SLTM (SAFB like transcription modulator), Cavia porcellus

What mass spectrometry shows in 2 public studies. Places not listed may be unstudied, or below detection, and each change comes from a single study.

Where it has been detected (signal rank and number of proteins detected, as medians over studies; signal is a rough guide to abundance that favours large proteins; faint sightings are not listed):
* retina  no. 990 of 6600 (1 study)
* sclera  no. 2200 of 6100 (1 study)
* choroid  no. 2500 of 6700 (1 study)

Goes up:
* aortic constriction plus isoproterenol heart failure vs sham control [left ventricle free wall of guinea pig hearts]: 1.5x (n=4)